**L3hypdh – trans-L-3-hydroxyproline dehydratase in Rattus norvegicus [D3ZV91]**

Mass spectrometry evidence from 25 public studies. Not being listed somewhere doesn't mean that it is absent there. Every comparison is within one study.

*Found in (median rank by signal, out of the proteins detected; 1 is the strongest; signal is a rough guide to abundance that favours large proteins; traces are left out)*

right atrium; no. 640 of 5700 (1 study)
left atrium; no. 720 of 5600 (1 study)
kidney; no. 760 of 5100 (3 studies, 530 to 850)
right ventricle; no. 820 of 5300 (1 study)
left ventricle; no. 910 of 5400 (1 study)
kidney tubules; no. 1500 of 5900 (1 study)
urine; no. 860 of 1900 (1 study)
lung; no. 1800 of 7600 (2 studies, 1500 to 2000)
primary hepatocytes; no. 1300 of 2200 (1 study)
liver; no. 1700 of 3700 (5 studies, 730 to 2100)
heart left ventricle; no. 1700 of 3300 (1 study)
heart; no. 2100 of 4500 (4 studies, 1200 to 2800)
primitive heart tube; no. 2700 of 7100 (1 study)
glomerulus; no. 2600 of 6200 (1 study)
heart primordium; no. 3300 of 7200 (1 study)
cardiomyocytes; no. 3200 of 5500 (1 study)
testis; no. 3300 of 5600 (1 study)
frontal cortex; no. 4000 of 6700 (1 study)
neurointermediate lobe of pituitary; no. 4600 of 7300 (2 studies, 4500 to 4600)

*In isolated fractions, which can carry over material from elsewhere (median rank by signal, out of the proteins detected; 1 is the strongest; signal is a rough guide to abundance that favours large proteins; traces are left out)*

outer renal cortex, depleted of abundant proteins; no. 440 of 1500 (1 study)

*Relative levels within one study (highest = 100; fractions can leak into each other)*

kidney 100, skeletal muscle 17, lung 13, testis 6

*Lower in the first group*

angiotumoroids of primary rat breast tumor cells co-cultured with adipose-derived microvascular fragments in low-attachment culture vs spheroids of rat adipose-derived microvascular fragments grown in low-attachment culture; angiotumoroid (tumor cells plus microvascular fragments) vs microvascular fragment spheroid: 1.9× (n=4)
neonatal rat ventricular myocytes in culture; Tbx18 transduction vs GFP transduction: 1.5× (n=5)

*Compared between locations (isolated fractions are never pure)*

Rattus norvegicus; kidney vs liver: 3.2× higher (n=3)
Rattus norvegicus; tubules vs glomeruli, after ex vivo perifusion: 3.3× higher (n=3)
Rattus norvegicus; lung vs kidney: 8.3× lower (n=4)
Rattus norvegicus; leg muscle vs kidney: 5.3× lower (n=4)
Rattus norvegicus; testis vs kidney: 15× lower (n=4)